Human honeycomb airway cells in fibrotic lung compared with non-fibrotic airway cells (rows 1–200 of 401)

Honeycomb cysts are mucus-filled, remodelled airways that sit within dense scar in usual interstitial pneumonia, the histological pattern of idiopathic pulmonary fibrosis. The cells lining these cysts were laser-microdissected from formalin-fixed sections and compared with airway cells from non-fibrotic lung taken at a distance from tumours during resection, using label-free mass spectrometry.

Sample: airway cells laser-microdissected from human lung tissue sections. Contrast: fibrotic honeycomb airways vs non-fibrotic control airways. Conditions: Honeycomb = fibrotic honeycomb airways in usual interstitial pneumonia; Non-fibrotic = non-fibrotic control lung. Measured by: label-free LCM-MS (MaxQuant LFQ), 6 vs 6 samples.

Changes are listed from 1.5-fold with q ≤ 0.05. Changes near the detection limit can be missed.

Of 1552 proteins tested, 213 were higher and 188 lower in “Honeycomb” than in “Non-fibrotic”.

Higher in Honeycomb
MUC5AC (Mucin-5AC): 330x, 6/6 agree; FCGBP (IgGFc-binding protein): 170x, 5/5 agree; BPIFB1 (BPI fold-containing family B member 1): 61x, 6/6 agree; MUC5B (Mucin-5B): 56x, 6/6 agree; S100A8 (Protein S100-A8): 9.2x, 6/6 agree; MPO (Myeloperoxidase): 8.4x, 6/6 agree; DEFA3/DEFA1 (Neutrophil defensin 3): 6.9x, 6/6 agree; LTF (Lactotransferrin): 6.1x, 6/6 agree; CTSG (Cathepsin G): 5.5x, 5/6 agree; RAB3D (Ras-related protein Rab-3D): 5.2x, 6/6 agree; POSTN (Periostin): 5.2x, 6/6 agree; ILF2 (Interleukin enhancer-binding factor 2): 5.1x, 6/6 agree; JCHAIN (Immunoglobulin J chain): 5x, 6/6 agree; CTSB (Cathepsin B): 4.4x, 6/6 agree; SYNGR2 (Synaptogyrin-2): 4.4x, 6/6 agree; TMED10 (Transmembrane emp24 domain-containing protein 10): 4.3x, 6/6 agree; RPN2 (Dolichyl-diphosphooligosaccharide--protein glycosyltransferase subunit 2): 4.2x, 6/6 agree; PCYOX1 (Prenylcysteine oxidase 1): 4.1x, 6/6 agree; GFPT1 (Glutamine--fructose-6-phosphate aminotransferase [isomerizing] 1): 4x, 6/6 agree; C3 (Complement C3): 3.9x, 6/6 agree; AKR1C1 (Aldo-keto reductase family 1 member C1): 3.9x, 6/6 agree; ALDH3A1 (Aldehyde dehydrogenase, dimeric NADP-preferring): 3.6x, 6/6 agree; DYNLL1 (Dynein light chain 1, cytoplasmic): 3.6x, 6/6 agree.
ASS1 (Argininosuccinate synthase): 3.6x, 6/6 agree; IARS1 (Isoleucine--tRNA ligase, cytoplasmic): 3.5x, 6/6 agree; TGFBI (Transforming growth factor-beta-induced protein ig-h3): 3.4x, 6/6 agree; CAND1 (Cullin-associated NEDD8-dissociated protein 1): 3.4x, 6/6 agree; TGM2 (Protein-glutamine gamma-glutamyltransferase 2): 3.3x, 6/6 agree; RPL14 (Large ribosomal subunit protein eL14): 3.3x, 6/6 agree; PRDX3 (Thioredoxin-dependent peroxide reductase, mitochondrial): 3.2x, 6/6 agree; CTSC (Dipeptidyl peptidase 1): 3.1x, 6/6 agree; RAB2A/RAB2B (Ras-related protein Rab-2A): 3.1x, 6/6 agree; PFKP (ATP-dependent 6-phosphofructokinase, platelet type): 3.1x, 6/6 agree; LRRC59 (Leucine-rich repeat-containing protein 59): 3.1x, 6/6 agree; AGR2 (Anterior gradient protein 2 homolog): 3x, 6/6 agree; GCA (Grancalcin): 3x, 6/6 agree; ALDH18A1 (Delta-1-pyrroline-5-carboxylate synthase): 3x, 6/6 agree; COPB1 (Coatomer subunit beta): 3x, 6/6 agree; AP2A1 (AP-2 complex subunit alpha-1): 2.9x, 6/6 agree; SERPINA3 (Alpha-1-antichymotrypsin): 2.9x, 6/6 agree; ACTC1/ACTA1 (Actin, alpha cardiac muscle 1): 2.9x, 6/6 agree; PSME2 (Proteasome activator complex subunit 2): 2.9x, 6/6 agree; GSTA1 (Glutathione S-transferase A1): 2.8x, 6/6 agree; PIGR (Polymeric immunoglobulin receptor): 2.8x, 6/6 agree; ARPC2 (Actin-related protein 2/3 complex subunit 2): 2.8x, 6/6 agree; RAB6A (Ras-related protein Rab-6A): 2.8x, 6/6 agree.
ARF1/ARF3 (ADP-ribosylation factor 1): 2.8x, 6/6 agree; FUCA1 (Tissue alpha-L-fucosidase): 2.7x, 4/4 agree; PGM1 (Phosphoglucomutase-1): 2.7x, 6/6 agree; NDUFA9 (NADH dehydrogenase [ubiquinone] 1 alpha subcomplex subunit 9, mitochondrial): 2.7x, 6/6 agree; MTCH2 (Mitochondrial carrier homolog 2): 2.6x, 6/6 agree; CSTB (Cystatin-B): 2.6x, 6/6 agree; MT-CO2 (Cytochrome c oxidase subunit 2): 2.6x, 6/6 agree; OAS2 (2'-5'-oligoadenylate synthase 2): 2.6x, 5/5 agree; SLC25A6 (ADP/ATP translocase 3): 2.6x, 4/4 agree; IGKC (Immunoglobulin kappa constant): 2.5x, 6/6 agree; AP1G1 (AP-1 complex subunit gamma-1): 2.5x, 6/6 agree; RPS13 (Small ribosomal subunit protein uS15): 2.5x, 6/6 agree; PSMA7/PSMA8 (Proteasome subunit alpha type-7): 2.5x, 6/6 agree; TMED7 (Transmembrane emp24 domain-containing protein 7): 2.5x, 6/6 agree; NQO1 (NAD(P)H dehydrogenase [quinone] 1): 2.5x, 5/5 agree; RPS15A (Small ribosomal subunit protein uS8): 2.5x, 6/6 agree; SERPINB1 (Leukocyte elastase inhibitor): 2.5x, 6/6 agree; HSD17B4 (Peroxisomal multifunctional enzyme type 2): 2.4x, 6/6 agree; ACTR2 (Actin-related protein 2): 2.4x, 6/6 agree; CKMT1A (Creatine kinase U-type, mitochondrial): 2.4x, 6/6 agree; EIF3B (Eukaryotic translation initiation factor 3 subunit B): 2.3x, 6/6 agree; CMPK1 (UMP-CMP kinase): 2.3x, 6/6 agree; PSME1 (Proteasome activator complex subunit 1): 2.3x, 6/6 agree.
IFT70B (Intraflagellar transport protein 70B): 2.3x, 5/5 agree; NPM1 (Nucleophosmin): 2.3x, 6/6 agree; SNRPD1 (Small nuclear ribonucleoprotein Sm D1): 2.3x, 6/6 agree; MAGT1 (Dolichyl-diphosphooligosaccharide--protein glycosyltransferase subunit MAGT1): 2.3x, 6/6 agree; SEPTIN2 (Septin-2): 2.3x, 6/6 agree; DHRS7 (Dehydrogenase/reductase SDR family member 7): 2.3x, 5/5 agree; LGALS3BP (Galectin-3-binding protein): 2.2x, 6/6 agree; EEF1B2 (Elongation factor 1-beta): 2.2x, 6/6 agree; DDB1 (DNA damage-binding protein 1): 2.2x, 6/6 agree; RPL27 (Large ribosomal subunit protein eL27): 2.2x, 6/6 agree; NUCB2 (Nucleobindin-2): 2.2x, 6/6 agree; MUC1 (Mucin-1): 2.2x, 6/6 agree; FTH1 (Ferritin heavy chain): 2.2x, 6/6 agree; RAP1B/RAP1A/RAP1BL (Ras-related protein Rap-1b): 2.2x, 6/6 agree; SSR1 (Translocon-associated protein subunit alpha): 2.2x, 6/6 agree; UGP2 (UTP--glucose-1-phosphate uridylyltransferase): 2.2x, 6/6 agree; AP1B1 (AP-1 complex subunit beta-1): 2.1x, 6/6 agree; TAGLN (Transgelin): 2.1x, 6/6 agree; VPS26A (Vacuolar protein sorting-associated protein 26A): 2.1x, 5/5 agree; EIF3E (Eukaryotic translation initiation factor 3 subunit E): 2.1x, 6/6 agree; PACSIN2 (Protein kinase C and casein kinase substrate in neurons protein 2): 2.1x, 6/6 agree; PSMB8 (Proteasome subunit beta type-8): 2.1x, 6/6 agree; RPL22 (Large ribosomal subunit protein eL22): 2.1x, 6/6 agree.
TM9SF2 (Transmembrane 9 superfamily member 2): 2x, 6/6 agree; DPYSL3 (Dihydropyrimidinase-related protein 3): 2x, 6/6 agree.

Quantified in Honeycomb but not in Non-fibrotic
SCGB3A1 (Secretoglobin family 3A member 1): 5/6 replicates; S100P (Protein S100-P): 6/6 replicates; IGKV3-15/IGKV3D-15/IGKV3D-7 (Immunoglobulin kappa variable 3-15): 6/6 replicates; DAD1 (Dolichyl-diphosphooligosaccharide--protein glycosyltransferase subunit DAD1): 6/6 replicates; PSMD7 (26S proteasome non-ATPase regulatory subunit 7): 6/6 replicates; CST3 (Cystatin-C): 5/6 replicates; PSMB10 (Proteasome subunit beta type-10): 6/6 replicates; ARL1 (ADP-ribosylation factor-like protein 1): 6/6 replicates.

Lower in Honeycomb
SARG (Specifically androgen-regulated gene protein): 12x, 6/6 agree; EVPL (Envoplakin): 6.5x, 6/6 agree; ITGA3 (Integrin alpha-3): 6.1x, 3/3 agree; FBN1 (Fibrillin-1): 5.9x, 6/6 agree; LTBP2 (Latent-transforming growth factor beta-binding protein 2): 4.7x, 3/3 agree; HSD17B13 (17-beta-hydroxysteroid dehydrogenase 13): 4.7x, 5/5 agree; LMO7 (LIM domain only protein 7): 4.7x, 6/6 agree; HDGFL2 (Hepatoma-derived growth factor-related protein 2): 4.2x, 4/4 agree; H1-4 (Histone H1.4): 3.9x, 6/6 agree; C7orf57 (Uncharacterized protein C7orf57): 3.8x, 3/3 agree; FMO3 (Flavin-containing monooxygenase 3): 3.5x, 4/4 agree; HSPB1 (Heat shock protein beta-1): 3.5x, 6/6 agree; HDGF (Hepatoma-derived growth factor): 3.3x, 6/6 agree; FABP5 (Fatty acid-binding protein 5): 3.3x, 6/6 agree; LGALS1 (Galectin-1): 3.3x, 6/6 agree; H2AC25/H2AC6/H2AC4 (Histone H2A type 3): 3.3x, 6/6 agree.
TSTD1 (Thiosulfate:glutathione sulfurtransferase): 3.3x, 6/6 agree; LRRFIP1 (Leucine-rich repeat flightless-interacting protein 1): 3.2x, 6/6 agree; H1-0 (Histone H1.0): 3x, 6/6 agree; SRRM2 (Serine/arginine repetitive matrix protein 2): 3x, 6/6 agree; MFAP2 (Microfibrillar-associated protein 2): 2.9x, 5/5 agree; SAXO4 (Stabilizer of axonemal microtubules 4): 2.9x, 5/5 agree; KHDRBS1 (KH domain-containing, RNA-binding, signal transduction-associated protein 1): 2.9x, 6/6 agree; ERH (Enhancer of rudimentary homolog): 2.9x, 6/6 agree; ITGB1 (Integrin beta-1): 2.9x, 6/6 agree; H1-2 (Histone H1.2): 2.8x, 3/3 agree; MARCKS (Myristoylated alanine-rich C-kinase substrate): 2.8x, 6/6 agree; AMBP (Protein AMBP): 2.8x, 4/4 agree; CGN (Cingulin): 2.8x, 6/6 agree; HNRNPM (Heterogeneous nuclear ribonucleoprotein M): 2.8x, 6/6 agree; MAP4 (Microtubule-associated protein 4): 2.8x, 6/6 agree; CSE1L (Exportin-2): 2.8x, 6/6 agree.
TMPO (Lamina-associated polypeptide 2, isoform alpha): 2.7x, 6/6 agree; CIRBP (Cold-inducible RNA-binding protein): 2.7x, 6/6 agree; KHSRP (Far upstream element-binding protein 2): 2.7x, 6/6 agree; CLIC6 (Chloride intracellular channel protein 6): 2.6x, 6/6 agree; SOD1 (Superoxide dismutase [Cu-Zn]): 2.6x, 6/6 agree; MIF (Macrophage migration inhibitory factor): 2.6x, 6/6 agree; LAMB2 (Laminin subunit beta-2): 2.6x, 5/5 agree; ACIN1 (Apoptotic chromatin condensation inducer in the nucleus): 2.6x, 6/6 agree; DUT (Deoxyuridine 5'-triphosphate nucleotidohydrolase, mitochondrial): 2.5x, 2/2 agree; PPT1 (Palmitoyl-protein thioesterase 1): 2.4x, 5/5 agree; ZNF185 (Zinc finger protein 185): 2.4x, 3/3 agree; LMNB1 (Lamin-B1): 2.4x, 6/6 agree; H2BC9/H2BC18 (Histone H2B type 1-H): 2.4x, 6/6 agree; PPP1R12A (Protein phosphatase 1 regulatory subunit 12A): 2.4x, 3/3 agree; TMSB4X (Thymosin beta-4): 2.4x, 6/6 agree; SF3A2 (Splicing factor 3A subunit 2): 2.4x, 6/6 agree.
WASF2 (Actin-binding protein WASF2): 2.4x, 6/6 agree; MGP (Matrix Gla protein): 2.3x, 2/2 agree; MYEF2 (Myelin expression factor 2): 2.3x, 5/5 agree; DPYSL2 (Dihydropyrimidinase-related protein 2): 2.3x, 5/6 agree; HP1BP3 (Heterochromatin protein 1-binding protein 3): 2.3x, 6/6 agree; ZRANB2 (Zinc finger Ran-binding domain-containing protein 2): 2.3x, 2/2 agree; TJP3 (Tight junction protein ZO-3): 2.3x, 6/6 agree; CSTF2/CSTF2T (Cleavage stimulation factor subunit 2): 2.3x, 5/5 agree; SYNE2 (Nesprin-2): 2.3x, 6/6 agree; BCAM (Basal cell adhesion molecule): 2.2x, 2/2 agree; APEX1 (DNA repair nuclease/redox regulator APEX1): 2.2x, 6/6 agree; ARL8B (ADP-ribosylation factor-like protein 8B): 2.2x, 5/5 agree; NUMA1 (Nuclear mitotic apparatus protein 1): 2.2x, 6/6 agree; TPPP3 (Tubulin polymerization-promoting protein family member 3): 2.2x, 6/6 agree; GAS2L2 (GAS2-like protein 2): 2.2x, 5/5 agree; SARNP (SAP domain-containing ribonucleoprotein): 2.2x, 6/6 agree.
ACSF2 (Medium-chain acyl-CoA ligase ACSF2, mitochondrial): 2.2x, 6/6 agree; MSN (Moesin): 2.2x, 6/6 agree; DYNC1I2 (Cytoplasmic dynein 1 intermediate chain 2): 2.1x, 6/6 agree; ACOT1/ACOT2 (Acyl-coenzyme A thioesterase 1): 2.1x, 4/4 agree; AFDN (Afadin): 2.1x, 5/5 agree; SYTL1 (Synaptotagmin-like protein 1): 2.1x, 6/6 agree; TNKS1BP1 (182 kDa tankyrase-1-binding protein): 2.1x, 6/6 agree; BASP1 (Brain acid soluble protein 1): 2.1x, 6/6 agree; CPT1A (Carnitine O-palmitoyltransferase 1, liver isoform): 2.1x, 6/6 agree; FLNB (Filamin-B): 2.1x, 6/6 agree; GNG12 (Guanine nucleotide-binding protein G(I)/G(S)/G(O) subunit gamma-12): 2.1x, 6/6 agree; OSCP1 (Protein OSCP1): 2.1x, 5/5 agree; RPS27A/UBA52/UBB/… (Ubiquitin-ribosomal protein eS31 fusion protein): 2x, 6/6 agree; DDAH1 (N(G),N(G)-dimethylarginine dimethylaminohydrolase 1): 2x, 6/6 agree; NONO (Non-POU domain-containing octamer-binding protein): 2x, 6/6 agree; SPATA18 (Mitochondria-eating protein): 2x, 6/6 agree.
A1BG (Alpha-1B-glycoprotein): 2x, 5/5 agree; SPTAN1 (Spectrin alpha chain, non-erythrocytic 1): 2x, 6/6 agree; GNB1 (Guanine nucleotide-binding protein G(I)/G(S)/G(T) subunit beta-1): 2x, 6/6 agree; NAPRT (Nicotinate phosphoribosyltransferase): 2x, 5/5 agree; TJP1 (Tight junction protein 1): 2x, 5/5 agree; CYB5A (Cytochrome b5): 2x, 5/6 agree; ODAD4 (Outer dynein arm-docking complex subunit 4): 2x, 6/6 agree; KIF21A (Kinesin-like protein KIF21A): 2x, 6/6 agree; LRRC47 (Leucine-rich repeat-containing protein 47): 2x, 6/6 agree; ANP32A (Acidic leucine-rich nuclear phosphoprotein 32 family member A): 2x, 6/6 agree; HMGA1 (High mobility group protein HMG-I/HMG-Y): 2x, 6/6 agree; SF3B2 (Splicing factor 3B subunit 2): 1.9x, 6/6 agree; DRG1 (Developmentally-regulated GTP-binding protein 1): 1.9x, 2/2 agree; THUMPD1 (THUMP domain-containing protein 1): 1.9x, 6/6 agree.

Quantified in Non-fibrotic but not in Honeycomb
HMGN1 (Non-histone chromosomal protein HMG-14): 5/6 replicates; PTMA (Prothymosin alpha): 6/6 replicates; IRF2BP2 (Interferon regulatory factor 2-binding protein 2): 5/6 replicates; NPNT (Nephronectin): 6/6 replicates.

The gel-forming mucins MUC5AC and MUC5B rise most strongly, together with the mucus-associated proteins FCGBP and BPIFB1. This is consistent with a shift towards secretory cells, and adherent mucus may add to these signals. Neutrophil granule proteins such as myeloperoxidase, cathepsin G and lactotransferrin also increase, while the elastic-fibre components fibrillin-1, MFAP2 and LTBP2 decrease.